DKFZp686K101 Phosphoinositide phospholipase C, Homo sapiens

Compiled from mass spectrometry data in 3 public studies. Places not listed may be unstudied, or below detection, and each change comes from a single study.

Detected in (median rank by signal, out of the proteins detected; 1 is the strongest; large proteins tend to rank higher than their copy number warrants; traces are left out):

colon [rank 2500 of 4300 (1 study)]

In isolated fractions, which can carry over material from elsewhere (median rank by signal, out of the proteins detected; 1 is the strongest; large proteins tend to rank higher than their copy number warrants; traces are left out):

A549 cells, early endosomes (Homo sapiens with Influenza A virus) [rank 2100 of 7400 (1 study)]

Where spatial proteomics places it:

plasma membrane [HEK293 cells]